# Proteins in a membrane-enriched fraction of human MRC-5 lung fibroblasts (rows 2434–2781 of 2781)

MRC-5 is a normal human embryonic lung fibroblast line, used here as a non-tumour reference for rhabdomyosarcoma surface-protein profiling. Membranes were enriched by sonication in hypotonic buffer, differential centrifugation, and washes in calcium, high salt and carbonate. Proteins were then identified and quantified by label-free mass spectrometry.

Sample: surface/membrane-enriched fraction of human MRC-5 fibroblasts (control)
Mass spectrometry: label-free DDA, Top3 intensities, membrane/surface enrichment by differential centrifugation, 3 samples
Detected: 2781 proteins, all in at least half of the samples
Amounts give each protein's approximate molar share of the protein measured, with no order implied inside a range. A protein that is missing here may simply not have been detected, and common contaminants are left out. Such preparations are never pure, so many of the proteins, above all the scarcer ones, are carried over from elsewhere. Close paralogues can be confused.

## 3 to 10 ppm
Gene	Description	Known location
ABCF3	ATP-binding cassette sub-family F member 3	
ADIPOR1	Adiponectin receptor protein 1	cell membrane
ADRM1	Proteasomal ubiquitin receptor ADRM1	cytoplasm and nucleus
AFAP1	Actin filament-associated protein 1	cytoplasm and cytoskeleton
AGFG1	Arf-GAP domain and FG repeat-containing protein 1	nucleus and cytoplasmic vesicle
AK1	Adenylate kinase isoenzyme 1	cytoplasm
ARHGEF17	Rho guanine nucleotide exchange factor 17	
ARPC1A	Actin-related protein 2/3 complex subunit 1A	cytoplasm and cytoskeleton
ARVCF	Splicing regulator ARVCF	cell junction and adherens junction
ATP10D	Phospholipid-transporting ATPase VD	cell membrane and endoplasmic reticulum
ATP5PF	ATP synthase peripheral stalk subunit F6, mitochondrial	mitochondrion
BAG5	BAG family molecular chaperone regulator 5	
BCLAF1	Bcl-2-associated transcription factor 1	cytoplasm and nucleus
BORCS6	BLOC-1-related complex subunit 6	lysosome
C19orf12	Protein C19orf12	mitochondrion and endoplasmic reticulum
C6orf47	Uncharacterized protein C6orf47	
C8orf33	UPF0488 protein C8orf33	
C9orf72	Guanine nucleotide exchange factor C9orf72	cytoplasm and nucleus
CBR1	Carbonyl reductase [NADPH] 1	cytoplasm
CD320	CD320 antigen	cell membrane
CEP170	Centrosomal protein of 170 kDa	cytoplasm and cytoskeleton
CEP89	Centrosomal protein of 89 kDa	cytoplasm and cytosol
CLDND1	Claudin domain-containing protein 1	cell junction and tight junction
CLIP1	CAP-Gly domain-containing linker protein 1	cytoplasm and cytoskeleton
CNPY2	Protein canopy homolog 2	endoplasmic reticulum
COG3	Conserved oligomeric Golgi complex subunit 3	Golgi
COG7	Conserved oligomeric Golgi complex subunit 7	Golgi
COG8	Conserved oligomeric Golgi complex subunit 8	Golgi
COMMD9	COMM domain-containing protein 9	nucleus and cytoplasmic vesicle
COPS4	COP9 signalosome complex subunit 4	cytoplasm and nucleus
CYBC1	Cytochrome b-245 chaperone 1	endoplasmic reticulum
DESI2	Deubiquitinase DESI2	cytoplasm
DIABLO	Diablo IAP-binding mitochondrial protein	mitochondrion and cytoplasm
DLGAP4	Disks large-associated protein 4	membrane
DNAJA3	DnaJ homolog subfamily A member 3, mitochondrial	mitochondrion and cytoplasm
DPYSL2	Dihydropyrimidinase-related protein 2	cytoplasm and cytosol
DR1	Protein Dr1	nucleus
DTD1	D-aminoacyl-tRNA deacylase 1	nucleus and cytoplasm
DUSP23	Dual specificity protein phosphatase 23	cytoplasm and cytosol
EBAG9	Receptor-binding cancer antigen expressed on SiSo cells	Golgi
EHBP1L1	EH domain-binding protein 1-like protein 1	endosome
EIF2A	Eukaryotic translation initiation factor 2A	
EIF3J	Eukaryotic translation initiation factor 3 subunit J	cytoplasm
EMC9	ER membrane protein complex subunit 9	endoplasmic reticulum
ENO2	Gamma-enolase	cytoplasm and cell membrane
ENTPD4	Ectonucleoside triphosphate diphosphohydrolase 4	cytoplasmic vesicle and autophagosome membrane
ETHE1	Persulfide dioxygenase ETHE1, mitochondrial	cytoplasm and nucleus
EVI2A	Protein EVI2A	membrane
EXOSC2	Exosome complex component RRP4	cytoplasm and nucleus
FABP5	Fatty acid-binding protein 5	cytoplasm and nucleus
FAM120C	Constitutive coactivator of PPAR-gamma-like protein 2	
FAM168B	Myelin-associated neurite-outgrowth inhibitor	cytoplasm and perinuclear region
FAM177A1	Protein FAM177A1	
FAM3A	Protein FAM3A	secreted
FAM91A1	Protein FAM91A1	Golgi and cytoplasmic vesicle
FAM98A	Protein FAM98A	
GALNT10	Polypeptide N-acetylgalactosaminyltransferase 10	Golgi
GALNT3	Polypeptide N-acetylgalactosaminyltransferase 3	Golgi
GBA1	Lysosomal acid glucosylceramidase	lysosome
GFRA1	GDNF family receptor alpha-1	cell membrane and Golgi
GGCT	Gamma-glutamylcyclotransferase	
GGT1	Glutathione hydrolase 1 proenzyme	cell membrane
GLTP	Glycolipid transfer protein	cytoplasm
GNPTAB	N-acetylglucosamine-1-phosphotransferase subunits alpha/beta	Golgi
GPX4	Phospholipid hydroperoxide glutathione peroxidase GPX4	mitochondrion and cytoplasm
GREM1/GREM2	Gremlin-1	secreted
HEATR5B	HEAT repeat-containing protein 5B	cytoplasm and perinuclear region
HEBP1	Heme-binding protein 1	cytoplasm
HEXA	Beta-hexosaminidase subunit alpha	lysosome
HINT3	Adenosine 5'-monophosphoramidase HINT3	cytoplasm and nucleus
HPS5	BLOC-2 complex member HPS5	cytoplasm and cytosol
INPPL1	Phosphatidylinositol 3,4,5-trisphosphate 5-phosphatase 2	cytoplasm and cytosol
KIF13B	Kinesin-like protein KIF13B	cytoplasm and cytoskeleton
KIF2A	Kinesin-like protein KIF2A	cytoplasm and cytoskeleton
KRIT1	Krev interaction trapped protein 1	cytoplasm and cytoskeleton
KXD1	KxDL motif-containing protein 1	lysosome
LAYN	Layilin	membrane
LSG1	Large subunit GTPase 1 homolog	cytoplasm and endoplasmic reticulum
MAGI1	Membrane-associated guanylate kinase, WW and PDZ domain-containing protein 1	cell junction and tight junction
MARK2	Serine/threonine-protein kinase MARK2	cell membrane and cytoplasm
MFN1	Mitofusin-1	mitochondrion and cytoplasm
MITD1	MIT domain-containing protein 1	late endosome membrane and midbody
MRPL13	Large ribosomal subunit protein uL13m	mitochondrion
MRPL14	Large ribosomal subunit protein uL14m	mitochondrion
MRPS15	Small ribosomal subunit protein uS15m	mitochondrion
MRPS21	Small ribosomal subunit protein bS21m	mitochondrion
MRPS5	Small ribosomal subunit protein uS5m	mitochondrion
MYL9	Myosin regulatory light polypeptide 9	cytoplasm and cytoskeleton
MYMX	Protein myomixer	cell membrane
NDUFA3	NADH dehydrogenase [ubiquinone] 1 alpha subcomplex subunit 3	mitochondrion
NDUFB7	NADH dehydrogenase [ubiquinone] 1 beta subcomplex subunit 7	mitochondrion
NPDC1	Neural proliferation differentiation and control protein 1	membrane
OGFOD3	2-oxoglutarate and iron-dependent oxygenase domain-containing protein 3	membrane
OGFR	Opioid growth factor receptor	cytoplasm and nucleus
PACS1	Phosphofurin acidic cluster sorting protein 1	Golgi
PCDHGB7	Protocadherin gamma-B7	cell membrane
PDLIM5	PDZ and LIM domain protein 5	postsynaptic density and presynapse
PDS5A	Sister chromatid cohesion protein PDS5 homolog A	nucleus
PELO	Protein pelota homolog	cytoplasm
PFDN2	Prefoldin subunit 2	nucleus and cytoplasm
PFKM	ATP-dependent 6-phosphofructokinase, muscle type	cytoplasm
PGLS	6-phosphogluconolactonase	cytoplasm
PKP1	Plakophilin-1	cell junction and desmosome
PLEKHO2	Pleckstrin homology domain-containing family O member 2	
PMAIP1	Phorbol-12-myristate-13-acetate-induced protein 1	mitochondrion
PPIL1	Peptidyl-prolyl cis-trans isomerase-like 1	nucleus
PPP1R14B	Protein phosphatase 1 regulatory subunit 14B	cytoplasm
PRDX3	Thioredoxin-dependent peroxide reductase, mitochondrial	mitochondrion and cytoplasm
PSENEN	Gamma-secretase subunit PEN-2	endoplasmic reticulum and Golgi
PSME2	Proteasome activator complex subunit 2	
RAB27A	Ras-related protein Rab-27A	membrane and melanosome
RAB5IF	GEL complex subunit OPTI	endoplasmic reticulum and mitochondrion
RBM12B	RNA-binding protein 12B	
RCN1	Reticulocalbin-1	endoplasmic reticulum
RGS20	Regulator of G-protein signaling 20	membrane and nucleus
RHOQ	Rho-related GTP-binding protein RhoQ	cytoplasm and cell membrane
RNF2	E3 ubiquitin-protein ligase RING2	nucleus and cytoplasm
RPAP3	RNA polymerase II-associated protein 3	
RRP8	Ribosomal RNA-processing protein 8	nucleus and nucleolus
RSL24D1	Probable ribosome biogenesis protein RLP24	nucleus and nucleolus
RTF1	RNA polymerase-associated protein RTF1 homolog	nucleus and nucleoplasm
RTL8C/RTL8B	Retrotransposon Gag-like protein 8C	
RTTN	Rotatin	cytoplasm and cytoskeleton
RUFY1	RUN and FYVE domain-containing protein 1	early endosome membrane
SF1	Splicing factor 1	nucleus
SHISA4	Protein shisa-4	membrane
SHPRH	E3 ubiquitin-protein ligase SHPRH	
SIRT2	NAD-dependent protein deacetylase sirtuin-2	nucleus and cytoplasm
SLC19A1	Reduced folate transporter	cell membrane and apical cell membrane
SLC2A8	Solute carrier family 2, facilitated glucose transporter member 8	cell membrane and cytoplasmic vesicle membrane
SLC30A5	Proton-coupled zinc antiporter SLC30A5	Golgi and cytoplasmic vesicle
SLC39A10	Zinc transporter ZIP10	cell membrane and apical cell membrane
SLC52A2	Solute carrier family 52, riboflavin transporter, member 2	cell membrane
SLC66A2	Solute carrier family 66 member 2	membrane
SLC6A8	Sodium- and chloride-dependent creatine transporter 1	cell membrane and apical cell membrane
SLC9A7	Sodium/hydrogen exchanger 7	Golgi and recycling endosome membrane
SLMAP	Sarcolemmal membrane-associated protein	cell membrane and sarcolemma
SLTM	SAFB-like transcription modulator	nucleus
SMARCA4	SWI/SNF-related matrix-associated actin-dependent regulator of chromatin subfamily A member 4	nucleus
SNRNP70	U1 small nuclear ribonucleoprotein 70 kDa	nucleus and nucleoplasm
SNX8	Sorting nexin-8	early endosome membrane
SREBF2	Sterol regulatory element-binding protein 2	endoplasmic reticulum and Golgi
SRRM1	Serine/arginine repetitive matrix protein 1	nucleus
SSBP1	Single-stranded DNA-binding protein, mitochondrial	mitochondrion
STARD3	StAR-related lipid transfer protein 3	late endosome membrane
STK3	Serine/threonine-protein kinase 3	cytoplasm and nucleus
STX17	Syntaxin-17	endoplasmic reticulum and smooth endoplasmic reticulum membrane
SYDE1	Rho GTPase-activating protein SYDE1	
TBC1D15	TBC1 domain family member 15	cytoplasm
TBC1D23	TBC1 domain family member 23	Golgi and cytoplasmic vesicle
TECPR1	Tectonin beta-propeller repeat-containing protein 1	cytoplasmic vesicle and autophagosome membrane
TFG	Protein TFG	endoplasmic reticulum
THOC2	THO complex subunit 2	nucleus and cytoplasm
TIMP3	Metalloproteinase inhibitor 3	secreted and extracellular space
TMEM11	Transmembrane protein 11, mitochondrial	mitochondrion
TMEM147	BOS complex subunit TMEM147	endoplasmic reticulum and nucleus
TMEM14C	Transmembrane protein 14C	mitochondrion
TMEM243	Transmembrane protein 243	membrane
TMEM256	Transmembrane protein 256	membrane
TMEM41B	Transmembrane protein 41B	endoplasmic reticulum and endomembrane system
TNPO2	Transportin-2	cytoplasm and nucleus
TNPO3	Transportin-3	nucleus and cytoplasm
TNRC6A	Trinucleotide repeat-containing gene 6A protein	cytoplasm and p-body
TOR1B	Torsin-1B	endoplasmic reticulum and nucleus
TRAPPC11	Trafficking protein particle complex subunit 11	Golgi
TRAPPC6B	Trafficking protein particle complex subunit 6B	Golgi and endoplasmic reticulum
TRIP6	Thyroid receptor-interacting protein 6	cytoplasm and cytoskeleton
TRMT112	Multifunctional methyltransferase subunit TRM112-like protein	nucleus and nucleoplasm
TXNDC12	Thioredoxin domain-containing protein 12	endoplasmic reticulum
UBE2O	(E3-independent) E2 ubiquitin-conjugating enzyme	cytoplasm and nucleus
UGT3A1	UDP-glucuronosyltransferase 3A1	membrane
WDR81	WD repeat-containing protein 81	early endosome membrane and late endosome membrane
XAB2	Pre-mRNA-splicing factor SYF1	nucleus
ZRANB2	Zinc finger Ran-binding domain-containing protein 2	nucleus

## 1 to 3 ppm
Symbol	Description	Known location
ADISSP	Adipose-secreted signaling protein	secreted
AK6	Adenylate kinase isoenzyme 6	cytoplasm and nucleus
AP5S1	AP-5 complex subunit sigma-1	cytoplasm and cytosol
ARFGAP3	ADP-ribosylation factor GTPase-activating protein 3	cytoplasm and Golgi
ARHGEF10	Rho guanine nucleotide exchange factor 10	
ARHGEF18	Rho guanine nucleotide exchange factor 18	cytoplasm and cytoskeleton
ARID1A	AT-rich interactive domain-containing protein 1A	nucleus
ARL2	ADP-ribosylation factor-like protein 2	mitochondrion and cytoplasm
ARMCX2	Armadillo repeat-containing X-linked protein 2	mitochondrion
ATL1	Atlastin-1	endoplasmic reticulum and Golgi
BDH1	D-beta-hydroxybutyrate dehydrogenase, mitochondrial	mitochondrion
BOLA2	BolA-like protein 2	cytoplasm and nucleus
BORCS7	BLOC-1-related complex subunit 7	lysosome
BORCS8	BLOC-1-related complex subunit 8	lysosome
C1orf21	Uncharacterized protein C1orf21	
CALD1	Caldesmon	cytoplasm and cytoskeleton
CCDC88A	Girdin	cell membrane and cytoplasm
CDC42EP3	Cdc42 effector protein 3	endomembrane system and cytoplasm
CDV3	Protein CDV3 homolog	cytoplasm
CHMP2B	Charged multivesicular body protein 2b	cytoplasm and cytosol
CISD1	CDGSH iron-sulfur domain-containing protein 1	mitochondrion
CLN3	Battenin	lysosome and late endosome
COMMD7	COMM domain-containing protein 7	cytoplasmic vesicle
COX7A2L	Cytochrome c oxidase subunit 7A2-like, mitochondrial	mitochondrion
CSGALNACT2	Chondroitin sulfate N-acetylgalactosaminyltransferase 2	Golgi
CSNK1E	Casein kinase I isoform epsilon	cytoplasm and nucleus
CST3	Cystatin-C	secreted
CTDSP2	Carboxy-terminal domain RNA polymerase II polypeptide A small phosphatase 2	nucleus
CUTA	Protein CutA	
CYP2S1	Cytochrome P450 2S1	endoplasmic reticulum and microsome membrane
CYTH2	Cytohesin-2	cell membrane and cytoplasm
DCTN3	Dynactin subunit 3	cytoplasm and cytoskeleton
DDX51	ATP-dependent RNA helicase DDX51	nucleus and nucleolus
DNAJC15	DnaJ homolog subfamily C member 15	mitochondrion
DOCK9	Dedicator of cytokinesis protein 9	endomembrane system
DRG2	Developmentally-regulated GTP-binding protein 2	nucleus and cytoplasm
DROSHA	Ribonuclease 3	nucleus and nucleolus
DUSP14	Dual specificity protein phosphatase 14	
EDF1	Endothelial differentiation-related factor 1	cytoplasm and nucleus
EHHADH	Peroxisomal bifunctional enzyme	peroxisome
EIF1	Eukaryotic translation initiation factor 1	cytoplasm
EIF2B3	Translation initiation factor eIF2B subunit gamma	cytoplasm and cytosol
FAM171B	Protein FAM171B	cytoplasmic granule and membrane
FAM24B	Protein FAM24B	secreted
FLVCR1	Choline/ethanolamine transporter FLVCR1	cell membrane and mitochondrion
FRMD4B	FERM domain-containing protein 4B	cytoplasm and cytoskeleton
GEMIN7	Gem-associated protein 7	nucleus and nucleoplasm
GID8	Glucose-induced degradation protein 8 homolog	cytoplasm and nucleus
GLRX	Glutaredoxin-1	cytoplasm
GLS	Glutaminase kidney isoform, mitochondrial	mitochondrion and cytoplasm
GOT2	Aspartate aminotransferase, mitochondrial	mitochondrion and cell membrane
GSPT1/GSPT2	Eukaryotic peptide chain release factor GTP-binding subunit ERF3A	
HAUS3	HAUS augmin-like complex subunit 3	cytoplasm and cytoskeleton
HAX1	HCLS1-associated protein X-1	mitochondrion and endoplasmic reticulum
HDGFL2	Hepatoma-derived growth factor-related protein 2	nucleus and cytoplasm
HEATR3	HEAT repeat-containing protein 3	
INTS1	Integrator complex subunit 1	nucleus
IQSEC1	IQ motif and SEC7 domain-containing protein 1	cytoplasm and nucleus
JAG1	Protein jagged-1	membrane and cell membrane
LGALS7	Galectin-7	cytoplasm and nucleus
LRRFIP1	Leucine-rich repeat flightless-interacting protein 1	nucleus and cytoplasm
LSM3	U6 snRNA-associated Sm-like protein LSm3	nucleus
LUZP1	Leucine zipper protein 1	cytoplasm and cytoskeleton
LYPLA2	Acyl-protein thioesterase 2	cytoplasm
MANF	Mesencephalic astrocyte-derived neurotrophic factor	secreted and endoplasmic reticulum
METAP2	Methionine aminopeptidase 2	cytoplasm
MFSD8	Major facilitator superfamily domain-containing protein 8	endosome membrane and lysosome
MICALL1	MICAL-like protein 1	recycling endosome membrane and late endosome membrane
MICOS13	MICOS complex subunit MIC13	mitochondrion
MPST	3-mercaptopyruvate sulfurtransferase	cytoplasm and mitochondrion
MRPL24	Large ribosomal subunit protein uL24m	mitochondrion
MRPL41	Large ribosomal subunit protein mL41	mitochondrion
MRPL43	Large ribosomal subunit protein mL43	mitochondrion
MRPS17	Small ribosomal subunit protein uS17m	mitochondrion
MRPS33	Small ribosomal subunit protein mS33	mitochondrion
MTMR9	Myotubularin-related protein 9	cytoplasm and cell projection
MYH11	Myosin-11	melanosome
NDUFA5	NADH dehydrogenase [ubiquinone] 1 alpha subcomplex subunit 5	mitochondrion
NDUFAF2	NADH dehydrogenase [ubiquinone] 1 alpha subcomplex assembly factor 2	mitochondrion
NDUFC2	NADH dehydrogenase [ubiquinone] 1 subunit C2	mitochondrion
NEK6	Serine/threonine-protein kinase Nek6	cytoplasm and nucleus
NOC2L	Nucleolar complex protein 2 homolog	nucleus and nucleoplasm
NPC2	NPC intracellular cholesterol transporter 2	secreted and endoplasmic reticulum
NQO1	NAD(P)H dehydrogenase [quinone] 1	cytoplasm and cytosol
NUDT16	U8 snoRNA-decapping enzyme	nucleus and nucleoplasm
NUP85	Nuclear pore complex protein Nup85	nucleus and nuclear pore complex
NUTF2	Nuclear transport factor 2	cytoplasm and cytosol
OSBPL11	Oxysterol-binding protein-related protein 11	late endosome membrane and Golgi
OSBPL9	Oxysterol-binding protein-related protein 9	late endosome membrane and Golgi
PALS1	Protein PALS1	Golgi and cell membrane
PDCD11	Protein RRP5 homolog	nucleus and nucleolus
PEA15	Astrocytic phosphoprotein PEA-15	cytoplasm
PGAP4	GPI-N-acetylgalactosamine transferase PGAP4	Golgi
PLGRKT	Plasminogen receptor (KT)	cell membrane
PPP4R3A	Serine/threonine-protein phosphatase 4 regulatory subunit 3A	cytoplasm and cytoskeleton
PTP4A1	Protein tyrosine phosphatase type IVA 1	cell membrane and early endosome
PTPMT1	Phosphatidylglycerophosphatase and protein-tyrosine phosphatase 1	mitochondrion
RAB12	Ras-related protein Rab-12	recycling endosome membrane and lysosome
RAD23B	UV excision repair protein RAD23 homolog B	nucleus and cytoplasm
RB1	Retinoblastoma-associated protein	nucleus and cytoplasm
RFC2	Replication factor C subunit 2	nucleus
RHOT1	Mitochondrial Rho GTPase 1	mitochondrion
RIOK2	Serine/threonine-protein kinase RIO2	cytoplasm
RNF20	E3 ubiquitin-protein ligase BRE1A	nucleus
RNFT1	E3 ubiquitin-protein ligase RNFT1	endoplasmic reticulum
S100A13	Protein S100-A13	cytoplasm and secreted
S1PR3	Sphingosine 1-phosphate receptor 3	cell membrane
SART1	U4/U6.U5 tri-snRNP-associated protein 1	nucleus
SBF1	Myotubularin-related protein 5	cytoplasm and perinuclear region
SCD5	Stearoyl-CoA desaturase 5	endoplasmic reticulum
SDHC	Succinate dehydrogenase cytochrome b560 subunit, mitochondrial	mitochondrion
SFT2D1	Vesicle transport protein SFT2A	membrane
SGMS2	Phosphatidylcholine:ceramide cholinephosphotransferase 2	cell membrane and Golgi
SH3GL1	Endophilin-A2	cytoplasm and early endosome membrane
SKP1	S-phase kinase-associated protein 1	
SLC15A3	Solute carrier family 15 member 3	lysosome and endosome membrane
SLC26A2	Sulfate transporter	cell membrane and apical cell membrane
SMPD4	Sphingomyelin phosphodiesterase 4	endoplasmic reticulum and Golgi
SNN	Stannin	mitochondrion
SOD1	Superoxide dismutase [Cu-Zn]	cytoplasm and nucleus
SPAG5	Sperm-associated antigen 5	cytoplasm and cytoskeleton
SREBF1	Sterol regulatory element-binding protein 1	endoplasmic reticulum and Golgi
SUMF2	Inactive C-alpha-formylglycine-generating enzyme 2	endoplasmic reticulum
SUPT5H	Transcription elongation factor SPT5	nucleus
SYAP1	Synapse-associated protein 1	cytoplasm and perinuclear region
SYNE2	Nesprin-2	nucleus and sarcoplasmic reticulum membrane
TBCA	Tubulin-specific chaperone A	cytoplasm and cytoskeleton
TECPR2	Tectonin beta-propeller repeat-containing protein 2	
TIMM8B	Mitochondrial import inner membrane translocase subunit Tim8 B	mitochondrion
TLN2	Talin-2	cytoplasm and cell junction
TMEM35B	Transmembrane protein 35B	membrane
TMEM41A	Transmembrane protein 41A	membrane
TOMM7	Mitochondrial import receptor subunit TOM7 homolog	mitochondrion
TUSC2	Tumor suppressor candidate 2	
UACA	Uveal autoantigen with coiled-coil domains and ankyrin repeats	nucleus and cytoplasm
UBE2L3/UBE2L5	Ubiquitin-conjugating enzyme E2 L3	nucleus and cytoplasm
UBL4A	Ubiquitin-like protein 4A	cytoplasm and cytosol
UBTF	Nucleolar transcription factor 1	nucleus and nucleolus
UBXN1	UBX domain-containing protein 1	cytoplasm
USP15	Ubiquitin carboxyl-terminal hydrolase 15	cytoplasm and nucleus
VPS25	Vacuolar protein-sorting-associated protein 25	cytoplasm and endosome membrane
VPS35L	VPS35 endosomal protein-sorting factor-like	membrane and endosome
VPS8	Vacuolar protein sorting-associated protein 8 homolog	early endosome

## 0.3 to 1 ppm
Symbol	Name	Known location
AKAP11	A-kinase anchor protein 11	cytoplasm and cytoskeleton
ARHGAP4	Rho GTPase-activating protein 4	cytoplasm
ATP5F1D	ATP synthase F(1) complex subunit delta, mitochondrial	mitochondrion
CACNA1S	Voltage-dependent L-type calcium channel subunit alpha-1S	cell membrane and sarcolemma
CCN1	CCN family member 1	secreted
CETN2	Centrin-2	cytoplasm and cytoskeleton
CHRAC1	Chromatin accessibility complex protein 1	nucleus
CHRNG	Acetylcholine receptor subunit gamma	postsynaptic cell membrane and cell membrane
CIAPIN1	Anamorsin	cytoplasm and nucleus
COMMD8	COMM domain-containing protein 8	cytoplasm and nucleus
CRTAP	Cartilage-associated protein	secreted and extracellular space
CSNK1G1	Casein kinase I isoform gamma-1	cytoplasm
CSRP2	Cysteine and glycine-rich protein 2	nucleus
CWC15	Spliceosome-associated protein CWC15 homolog	nucleus
ENAH	Protein enabled homolog	cytoplasm and cytoskeleton
HYCC1	Hyccin	cytoplasm and cytosol
IL1RAP	Interleukin-1 receptor accessory protein	cell membrane and secreted
LRRC1	Leucine-rich repeat-containing protein 1	cytoplasm and membrane
MED31	Mediator of RNA polymerase II transcription subunit 31	nucleus
MIA2	Melanoma inhibitory activity protein 2	endoplasmic reticulum
NDUFA2	NADH dehydrogenase [ubiquinone] 1 alpha subcomplex subunit 2	mitochondrion
PAFAH1B2	Platelet-activating factor acetylhydrolase IB subunit alpha2	cytoplasm
PRKAG1	5'-AMP-activated protein kinase subunit gamma-1	
PRKCD	Protein kinase C delta type	cytoplasm and perinuclear region
RABIF	Guanine nucleotide exchange factor MSS4	
SMIM10L1	Small integral membrane protein 10-like protein 1	
SSPN	Sarcospan	cell membrane and sarcolemma
TAF1C	TATA box-binding protein-associated factor RNA polymerase I subunit C	nucleus and nucleolus
TOP2B	DNA topoisomerase 2-beta	nucleus and nucleolus
UBE2K	Ubiquitin-conjugating enzyme E2 K	cytoplasm
WDR91	WD repeat-containing protein 91	early endosome membrane and late endosome membrane